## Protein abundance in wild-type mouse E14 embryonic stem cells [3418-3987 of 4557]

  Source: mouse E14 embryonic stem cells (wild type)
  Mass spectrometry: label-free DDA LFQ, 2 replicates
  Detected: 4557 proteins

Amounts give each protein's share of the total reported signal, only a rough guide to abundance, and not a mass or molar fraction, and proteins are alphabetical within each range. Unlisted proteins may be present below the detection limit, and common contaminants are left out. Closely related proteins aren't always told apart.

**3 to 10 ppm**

| Gene | Accession |
| --- | --- |
| 1110059E24Rik | J3QNR9 |
| 2210016L21Rik | A0A0R4J099 |
| 2810474O19Rik | A0A087WP74 |
| 9030624J02Rik | H3BJE8 |
| Aacs | Q9D2R0 |
| Aars2 | Q14CH7 |
| Abcb1b | P06795 |
| Abcb7 | Q61102 |
| Abl2 | B2RQ57 |
| Abt1 | Q9QYL7 |
| Acad8 | D3YTT4 |
| Acap2 | D4AFX6 |
| Acsf3 | A0A1D5RMC8 |
| Actr10 | Q9QZB7 |
| Actr5 | V9GXE4 |
| Actr8 | Q8R2S9 |
| Adpgk | Q3UDS7 |
| Ahcyl2 | F8WGT1 |
| Aif1l | A0A0A6YWH2 |
| Ajuba | Q91XC0 |
| Akap10 | O88845 |
| Alas1 | A0A0R4J0X2 |
| Aldh16a1 | Q571I9 |
| Alg2 | Q9DBE8 |
| Alg5 | Q9DB25 |
| Alkbh5 | Q3TSG4 |
| Amacr | O09174 |
| Ampd2 | Q9DBT5 |
| Anapc2 | Q8BZQ7 |
| Ankhd1 | E9Q1M6 |
| Apobec3 | Q3U5C5 |
| Aptx | Q7TQC5 |
| Arhgap5 | P97393 |
| Arid4a | F8VPQ2 |
| Arl2bp | Q9D385 |
| Ascc2 | Q91WR3 |
| Asnsd1 | A0A494BB10 |
| Atad2b | E9Q166 |
| Ate1 | Q9Z2A5 |
| Atg3 | Q9CPX6 |
| Atp7a | A2AG68 |
| Atpaf2 | Q91YY4 |
| Baiap2 | B1AZ46 |
| Bard1 | O70445 |
| Baz1a | G3UWZ0 |
| Bcap29 | Q61334 |
| Bcr | Q6PAJ1 |
| Bet1 | O35623 |
| Bles03 | Q8VD62 |
| Bola1 | Q9D8S9 |
| Braf | P28028 |
| Brca1 | P48754 |
| Brd1 | G5E8P1 |
| Brd7 | O88665 |
| Brms1l | Q3U1T3 |
| Bsdc1 | Q80Y55 |
| Bud13 | Q8R149 |
| Ca13 | Q9D6N1 |
| Ca4 | Q64444 |
| Cacna1e | E9QK20 |
| Cactin | Q9CS00 |
| Camsap1 | A0A0A0MQE5 |
| Casc4 | E9PZJ6 |
| Castor1 | Q9CWQ8 |
| Cbl | A0A0U1RQ85 |
| Cbll1 | E9QM14 |
| Cc2d1a | Q8K1A6 |
| Ccdc22 | Q9JIG7 |
| Ccdc88a | A0A6I8MX08 |
| Ccnk | Q3U3M5 |
| Ccnl2 | Q9JJA7 |
| Ccnt2 | Q7TQK0 |
| Cd81 | A0A140LJL0 |
| Cdc20 | Q9JJ66 |
| Cdc42se2 | Q8BGH7 |
| Cdk5rap2 | Q8K389 |
| Cdkn2aipnl | Q9D211 |
| Cdyl | Q9WTK2 |
| Cebpg | P53568 |
| Cebpzos | Q8BTE5 |
| Cenpq | A0A1I7Q4A6 |
| Cep57 | B8JJE7 |
| Cert1 | Q9EQG9 |
| Cetn2 | Z4YJH1 |
| Chchd5 | Q9CQP3 |
| Chchd6 | E9Q4M4 |
| Chmp1b2 | Q9CQD4 |
| Clp1 | Q99LI9 |
| Clptm1 | Q8VBZ3 |
| Cmc1 | Q9CPZ8 |
| Cnn1 | A0A1L1SUB2 |
| Cnpy4 | D3Z0T5 |
| Cog3 | E9QL65 |
| Cog5 | Q8C0L8 |
| Commd3 | Q63829 |
| Commd4 | A0A1L1SVC7 |
| Coq3 | Q8BMS4 |
| Coro7 | Q9D2V7 |
| Crbn | Q8C7D2 |
| Cript | O70333 |
| Crot | Q9DC50 |
| Csk | P41241 |
| Cstf2t | Q8C7E9 |
| Cttnbp2nl | Q99LJ0 |
| Cuta | D5MCW4 |
| Cxadr | P97792 |
| Cyb5r1 | G3UZG6 |
| Cyp20a1 | Q8BKE6 |
| Dcp2 | Q9CYC6 |
| Dctn5 | Q9QZB9 |
| Dcun1d1 | A0A140T8R8 |
| Dda1 | Q9D9Z5 |
| Ddah2 | Q99LD8 |
| Dennd4c | E9Q449 |
| Dhx16 | G3X8X0 |
| Dhx40 | Q6PE54 |
| Dip2b | Q3UH60 |
| Dis3l2 | Q8CI75 |
| Dlgap4 | I1E4X0 |
| Dna2 | Q6ZQJ5 |
| Dnajc19 | Q9CQV7 |
| Dock6 | A0A1L1SQR4 |
| Dohh | D3YZM0 |
| Dpcd | Q8BPA8 |
| Dph7 | Q9CYU6 |
| Dppa3 | Q8QZY3 |
| Dus2 | Q9D7B1 |
| Dync1li2 | Q6PDL0 |
| Dync2h1 | Q45VK7 |
| Echdc2 | Q3TLP5 |
| Edrf1 | D3YZE7 |
| Eif4ebp2 | P70445 |
| Eloa | Q8CB77 |
| Elp5 | Q99L85 |
| Emc1 | Z4YJW0 |
| Enox1 | Q8BHR2 |
| Entpd6 | Q3U0P5 |
| Ep400 | Q8CHI8 |
| Epb4.1 | Q80UE5 |
| Epb41l5 | Q8BGS1 |
| Ephx1 | E9PWK1 |
| Ephx2 | A8JYK8 |
| Epn1 | Q80VP1 |
| Eps15 | F6W2Q5 |
| Erc2 | Q3UHT7 |
| Ercc3 | P49135 |
| Erf | A0A0R4J0I0 |
| Ergic3 | Q9CQE7 |
| Erich1 | E9PY43 |
| Espl1 | P60330 |
| Ethe1 | Q9DCM0 |
| Exoc7 | A2AAN0 |
| Exog | Q8C163 |
| Eya3 | Q6P4T3 |
| Ezh1 | A0A0R4J1C0 |
| Fah | P35505 |
| Fam118a | Q91YN1 |
| Fam118b | Q8C569 |
| Fam193a | M0QWZ1 |
| Fam210a | Q8BGY7 |
| Fam32a | Q9CR80 |
| Fancd2 | A0A0N4SV29 |
| Fastkd2 | Q922E6 |
| Fbxl19 | Q6PB97 |
| Fer | Q3TZJ5 |
| Fhod1 | Q6P9Q4 |
| Fnbp1 | A2AQ43 |
| Foxp1 | H3BJR8 |
| FRRS1 | A0A0G2JFP4 |
| Fyttd1 | Q91Z49 |
| Gaa | P70699 |
| Gadd45gip1 | Q9CR59 |
| Gale | Q8R059 |
| Galnt7 | Q80VA0 |
| Gap43 | P06837 |
| Gcdh | A0A0A0MQ68 |
| Gemin6 | Q9CX53 |
| Ggct | Q9D7X8 |
| Gipc1 | Q9Z0G0 |
| Gltp | D3Z1H8 |
| Glul | P15105 |
| Gm10320 | E9PW43 |
| Gm10324 | L7N208 |
| Gm14325 | A0A087WRL6 |
| Gm17067 | E9Q6S4 |
| Gm2a | Q60648 |
| Gmds | Q8K0C9 |
| Gmeb1 | Q9JL60 |
| Gmeb2 | P58929 |
| Gmppb | Q8BTZ7 |
| Gmpr | Q9DCZ1 |
| Gna13 | P27601 |
| Gne | G3UX23 |
| Golph3 | Q9CRA5 |
| Golph3l | H3BJ12 |
| Gopc | Q8BH60 |
| Gpam | A0A494BA32 |
| Gpat4 | Q8K2C8 |
| Gpatch11 | Q3UFS4 |
| Gpbp1 | Q6NXH3 |
| Gphn | A0JNY3 |
| Gpkow | Q56A08 |
| Gpn1 | Q8VCE2 |
| Gps2 | Q921N8 |
| Grb7 | Q03160 |
| Grpel2 | O88396 |
| Gsn | P13020 |
| Gstz1 | Q9WVL0 |
| Gtf2h2 | Q9JIB4 |
| Gtpbp10 | Q8K013 |
| Haus5 | Q9D786 |
| Hck | F6UND7 |
| Hddc2 | Q3SXD3 |
| Higd1a | A0A1L1SR69 |
| Hikeshi | Q9DD02 |
| Hint2 | Q9D0S9 |
| Hist1h1t | I7HFT9 |
| Hjurp | E9QKG8 |
| Hspb8 | Q9JK92 |
| Hspg2 | E9PZ16 |
| Ibtk | Q6ZPR6 |
| Ice1 | E9Q286 |
| Ifrd1 | E9PVS0 |
| Ilk | O55222 |
| Ing3 | D3YX13 |
| Ing4 | Q8C0D7 |
| Inpp5f | Q8CDA1 |
| Inppl1 | Q6P549 |
| Ints1 | K3W4P2 |
| Ints10 | E9Q361 |
| Ints12 | Q9D168 |
| Ints7 | A0A0R4J0E4 |
| Iqgap3 | F8VQ29 |
| Itpk1 | Q8BYN3 |
| Itsn2 | E9QNG1 |
| Kat5 | A0A494BAP7 |
| Kif3a | Q3TET1 |
| Klhl13 | Q80TF4 |
| Knl1 | Q66JQ7 |
| Kyat3 | Q71RI9 |
| L2hgdh | Q91YP0 |
| Lama5 | Q61001 |
| Leng8 | D3YWS8 |
| Limk2 | Q5NC03 |
| Lnpk | Q7TQ95 |
| Lrrc9 | E9PUL2 |
| Lss | Q8BLN5 |
| Lxn | P70202 |
| Lyrm4 | Q8K215 |
| Maco1 | Q7TQE6 |
| Maea | Q4VC33 |
| Mafg | O54790 |
| Mapk9 | Q9WTU6 |
| Mapkapk3 | Q3UMW7 |
| Mcat | Q8R3F5 |
| Mecp2 | Q9Z2D6 |
| Med15 | E9Q7C1 |
| Med20 | Q9R0X0 |
| Mettl13 | Q91YR5 |
| Mettl5 | Q8K1A0 |
| Mff | E0CYI3 |
| Mfn1 | Q811U4 |
| Micos10 | Q7TNS2 |
| Mipep | A6H611 |
| Mkln1 | O89050 |
| Mkrn1 | Q9QXP6 |
| Mlh1 | Q9JK91 |
| Mnd1 | Q8K396 |
| Mob1a | Q921Y0 |
| Mob2 | A0A1B0GR18 |
| Mon2 | B9EKJ3 |
| Morc1 | Q9WVL5 |
| Mospd2 | B1AU74 |
| Mrpl32 | Q9DCI9 |
| Mrps14 | D3Z2K2 |
| Mrps2 | Q924T2 |
| Mrps21 | P58059 |
| Mrps24 | Q9CQV5 |
| Mrps33 | Q9D2R8 |
| Mrrf | Q9D6S7 |
| Msi1 | A0A0J9YU67 |
| Mtfr1l | Q9CWE0 |
| Mtmr2 | Q9Z2D1 |
| Mtor | Q9JLN9 |
| Mtrr | Q8C1A3 |
| Mvb12a | Q78HU3 |
| Mybl2 | P48972 |
| Myh2 | G3UW82 |
| Myo10 | E9Q5G1 |
| N6amt2 | A0A0D2X7Z2 |
| Natd1 | Q9DBW3 |
| Ncoa3 | Q05BA5 |
| Ncoa5 | Q91W39 |
| Ncor1 | E9Q2B2 |
| Nde1 | Q9CZA6 |
| Ndufaf4 | Q9D1H6 |
| Ndufaf5 | A2APY7 |
| Ndufb7 | Q9CR61 |
| Ndufs7 | Q9DC70 |
| Nepro | Q8R2U2 |
| Nf2 | F8WJ43 |
| Nfya | F6TWX0 |
| Nid2 | O88322 |
| Nova2 | A0A1W2P872 |
| Npat | Q8BMA5 |
| Npepl1 | F6T2H5 |
| Nsd2 | Q8BVE8 |
| Nsmce3 | Q9CPR8 |
| Nsun4 | Q9CZ57 |
| Nt5dc1 | Q8C5P5 |
| Ntan1 | Q64311 |
| Nudt16l1 | Q8VHN8 |
| Nxt1 | Q9QZV9 |
| Orc6 | Q66JV6 |
| Oxa1l | Q8BGA9 |
| Pacs1 | Q8K212 |
| Palm | Q9Z0P4 |
| Papss1 | Q6NZM8 |
| Pard3 | Q99NH2 |
| Patl1 | Q3TC46 |
| Pcbp3 | P57722 |
| Pcca | Q91ZA3 |
| Pccb | Q99MN9 |
| Pcgf6 | Q99NA9 |
| Pcx | E9QPD7 |
| Pdrg1 | P59048 |
| Pef1 | Q8BFY6 |
| Pepd | Q11136 |
| Phactr4 | Q501J7 |
| Phf11 | A6H5X4 |
| Pi4k2a | Q2TBE6 |
| Pias4 | Q9JM05 |
| Pik3c3 | E9QLS6 |
| Pik3r4 | Q8VD65 |
| Pithd1 | Q8BWR2 |
| Pitpnc1 | X1WI19 |
| Plod3 | Q9R0E1 |
| Plp2 | Q9R1Q7 |
| Pms1 | Q8K119 |
| Pnisr | A2AJT5 |
| Pnkd | A0A0R4J1J1 |
| Pofut2 | Q8VHI3 |
| Polr3c | Q9D483 |
| Polr3e | Q9CZT4 |
| Polr3f | Q921X6 |
| Polrmt | E9PWD9 |
| Pon2 | Q62086 |
| Ppcs | Q8VDG5 |
| Ppef2 | O35385 |
| Pphln1 | Q8K2H1 |
| Ppic | P30412 |
| Ppp1r18 | Q8BQ30 |
| Ppp2r5a | Q6PD03 |
| Ppp2r5e | Q3UZJ4 |
| Ppp3cb | G3X8U7 |
| Ppp3r1 | Q63810 |
| Proser1 | Q5PRE5 |
| Prps2 | Q9CS42 |
| Prrc1 | Q3UPH1 |
| Psmc3ip | O35047 |
| Psrc1 | Q9D0P7 |
| Ptcd2 | Q8R3K3 |
| Ptges2 | Q8BWM0 |
| Ptpn12 | P35831 |
| Pttg1ip | Q8R143 |
| Pygb | Q8CI94 |
| Q8C5K5 | Q8C5K5 |
| Qprt | Q91X91 |
| Rab34 | B1AQD3 |
| Rab3ip | Q68EF0 |
| Rabggtb | Q6PFA1 |
| Rabif | Q91X96 |
| Rabl6 | Q5U3K5 |
| Rad18 | Q9QXK2 |
| Raf1 | Q99N57 |
| Rap2b | P61226 |
| Rbms1 | E9PZ21 |
| Rbmx2 | Q8R0F5 |
| Rbpms2 | Q9CWY6 |
| Rcc1l | Q9CYF5 |
| Rdh13 | Q8CEE7 |
| Rfx1 | A0A1B0GRV3 |
| Rigi | Q6Q899 |
| Rimoc1 | Q8BR90 |
| Riok2 | Q9CQS5 |
| Ripk1 | Q60855 |
| Rmnd5a | Q80YQ8 |
| Rnpc3 | F6TN13 |
| Rnpep | E9PYF1 |
| rp9 | P97762 |
| Rpap2 | Q8VC34 |
| Rpl10l | P86048 |
| Rpl32-ps | P17932 |
| Rpp38 | A2AJG0 |
| Rprd2 | Q6NXI6 |
| Samd1 | D3YXK1 |
| Scamp1 | Q8K021 |
| Scarb2 | O35114 |
| Sccpdh | Q8R127 |
| Scrn1 | Q9CZC8 |
| Sdhaf4 | Q8BTE0 |
| Sec11a | D3YWT0 |
| Sec16a | E9QAT4 |
| Sec24a | A2AA71 |
| Sec24b | Q80ZX0 |
| Sec24d | Q6NXL1 |
| Selenof | A0A0R4J0K1 |
| Serf1 | B2KF73 |
| Serpinb9b | Q9DAV6 |
| Setd1a | E9PYH6 |
| Setx | A2AKX3 |
| Sh3glb2 | Q8R3V5 |
| Sh3pxd2b | A0A5F8MPP7 |
| Shc1 | P98083 |
| Shroom2 | A7TU71 |
| Sin3b | Q62141 |
| Skp2 | Q9Z0Z3 |
| Slc12a4 | F8WIJ0 |
| Slc1a5 | Q9ESU7 |
| Slc20a2 | Q80UP8 |
| Slc4a7 | Q8BTY2 |
| Slmap | D3Z7V3 |
| Smarcal1 | Q8BJL0 |
| Smc5 | A0A286YDG5 |
| Smg6 | P61406 |
| Smim12 | Q78RX3 |
| Smtn | D3Z3Q3 |
| Smtnl2 | Q8CI12 |
| Snupn | Q80W37 |
| Sox2 | Q60I23 |
| Spag5 | Q7TME2 |
| Spast | A0A3B2WC92 |
| Spcs1 | A0A2I3BRW0 |
| Specc1l | A0A0R4J0J8 |
| Spry4 | Q9WTP2 |
| Spryd4 | Q91WK1 |
| Sptbn2 | Q68FG2 |
| Stag2 | A2AFF6 |
| Strn | O55106 |
| Stx6 | A0A0A6YXG0 |
| Synrg | V9GXD9 |
| Taf5 | F8VPY2 |
| Taf6 | D3Z0T0 |
| Taf9 | Q8VI33 |
| Tamm41 | G5E881 |
| Tax1bp1 | Q3UKC1 |
| Tbc1d25 | S4R2S6 |
| Tbk1 | Q9WUN2 |
| Tdrd12 | A0A0U1RNL0 |
| Tead1 | Q3USK5 |
| Terf2 | E9QM06 |
| Tet2 | A0A0G2JF55 |
| Tfb1m | Q8JZM0 |
| Thy1 | P01831 |
| Timm10b | Q9WV96 |
| Tjap1 | Q9DCD5 |
| Tmco1 | A0A0A6YVS2 |
| Tmem131 | O70472 |
| Tmem209 | Q8C214 |
| Tmem43 | Q9DBS1 |
| Tmem87a | A2AQJ7 |
| Tmx1 | Q8VBT0 |
| Tom1l1 | Q923U0 |
| Tor1b | Q9ER41 |
| Trappc13 | J3QNW4 |
| Trappc4 | Q9ES56 |
| Triap1 | Q9D8Z2 |
| Trim2 | E9QKC6 |
| Trp53 | I7HIK9 |
| Trub1 | Q8C0D0 |
| Ttc39b | Q8BYY4 |
| Tubgcp3 | P58854 |
| Tut4 | B2RX14 |
| Txnip | Q8BG60 |
| Ube2a | A0A0J9YUN2 |
| Ube2h | P62257 |
| Ubp1 | Q811S7 |
| Unc119 | B1AQD7 |
| Upf3a | Q3ULJ3 |
| Uqcc2 | Q9CQY6 |
| Uqcr10 | Q8R1I1 |
| Uqcrq | Q9CQ69 |
| Urm1 | Q9D2P4 |
| Urod | P70697 |
| Usp24 | E9PV45 |
| Usp34 | F6WJB7 |
| Vamp4 | O70480 |
| Vamp8 | O70404 |
| Vcpip1 | A0A0R4J0M9 |
| Vezf1 | Q5SXC3 |
| Vma12 | Q5SYH2 |
| Vps16 | G3X8X7 |
| Vps33a | Q9D2N9 |
| Vps4a | Q8VEJ9 |
| Vps72 | Q62481 |
| Vrk3 | Q8K3G5 |
| Vti1b | Q91XH6 |
| Wasf2 | Q8BH43 |
| Washc4 | Q3UMB9 |
| Washc5 | Q8C2E7 |
| Wbp4 | Q61048 |
| Wdr89 | Q9D0R9 |
| Wnk3 | V9GXP7 |
| Wwp2 | Q9DBH0 |
| Xpnpep3 | B7ZMP1 |
| Xrn1 | A0A087WQN7 |
| Yars2 | Q8BYL4 |
| Yeats4 | Q9CR11 |
| Yif1b | Q9CX30 |
| Zc2hc1a | Q8BJH1 |
| Zc3h7b | F8VPP8 |
| Zc3hav1 | G3X9X5 |
| Zfand1 | Q8BFR6 |
| Zfp292 | Q9Z2U2 |
| Zfp346 | E9PYN2 |
| Zfp989 | H3BLB0 |
| Zfpl1 | E0CZD9 |
| Znf24 | Q91VN1 |
| Znf385a | A0A2R8VHX5 |
| Znf518b | B2RRE4 |
| Znf609 | Q8BZ47 |

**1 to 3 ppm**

| Gene | Accession |
| --- | --- |
| 1110008L16Rik | V9GXP4 |
| 2810408M09Rik | Q5U452 |
| Aar2 | Q9D2V5 |
| Abhd10 | Q6PE15 |
| Babam1 | Q3UI43 |
| Bag5 | Q8CI32 |
| Ccdc93 | E9QAD4 |
| Cdc37l1 | A0A286YCB4 |
| Clasrp | Q8CFC7 |
| Cmc2 | F8WHQ0 |
| Cog6 | A0A0A6YWW6 |
| Coq9 | Q8K1Z0 |
| Deptor | B2ZRS5 |
| Eif2ak2 | Q03963 |
| Fcho2 | Q3UQN2 |
| Firrm | Q3TQQ9 |
| Fiz1 | Q9WTJ4 |
| Galnt1 | O08912 |
| Htra2 | D3YX28 |
| Ift25 | Q9D6H2 |
| Ino80 | Q6ZPV2 |
| Jund | P15066 |
| Kit | P05532 |
| Med31 | Q9CXU1 |
| Msh3 | P13705 |
| Mt2 | P02798 |
| Mysm1 | Q69Z66 |
| Ncln | Q8VCM8 |
| Nelfcd | Q3TW27 |
| Nufip1 | Q9QXX8 |
| Pnkp | A0A0J9YVJ6 |
| Ppp1r1a | Q9ERT9 |
| Rpp14 | Q9CQH8 |
| Slc7a6 | Q8BGK6 |
| Smc6 | Q924W5 |
| Stx3 | A0A1B0GRC2 |
| Supt4h1b | Q9Z199 |
| Svil | Q8K4L2 |
| Taf5l | Q91WQ5 |
| Tbc1d10b | Q8BHL3 |
| Tex30 | Q3TUU5 |
| Timm17b | Q9Z0V7 |
| Trappc2l | Q9JME7 |
| Tyw3 | E9PYE2 |
| Ube3c | Q80U95 |
| Uqcc6 | Q8BTC1 |
| Wdfy1 | E9Q4P1 |
| Yap1 | G3UYV4 |
| Zfp930 | F6YAM1 |